# Chaf1a Chromatin assembly factor 1 subunit A in Rattus norvegicus

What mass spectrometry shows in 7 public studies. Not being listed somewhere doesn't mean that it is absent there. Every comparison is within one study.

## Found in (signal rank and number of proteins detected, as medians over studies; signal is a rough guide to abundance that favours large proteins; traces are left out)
* heart primordium | no. 1900 of 7200 (1 study)
* astrocytes | no. 1600 of 3700 (1 study)
* INS-1 cells | no. 2100 of 5000 (1 study)
* primitive heart tube | no. 2800 of 7100 (1 study)
* thymus | no. 2600 of 3800 (1 study)
* INS-1E cells | no. 5800 of 10000 (1 study)

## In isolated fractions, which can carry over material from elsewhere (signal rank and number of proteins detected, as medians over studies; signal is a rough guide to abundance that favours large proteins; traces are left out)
* INS-1E cells, nucleus | no. 2100 of 9300 (1 study)

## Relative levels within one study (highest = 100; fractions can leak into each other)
* fractions of INS-1E cells: nucleus 100, membranes 24, whole 13, cytoplasm 5

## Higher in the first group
* colonic epithelial cells isolated from male Wistar Munich rats | bile acid diet (1% w/w, 10 days) vs control diet | 1.4× (n=5)
* lung tissue of rats | 24 h after oleic acid vs before treatment | 2.3× (n=3)

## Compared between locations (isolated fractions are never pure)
* Rattus norvegicus INS-1E cells | nucleus vs total lysate | 6.7× higher (n=3)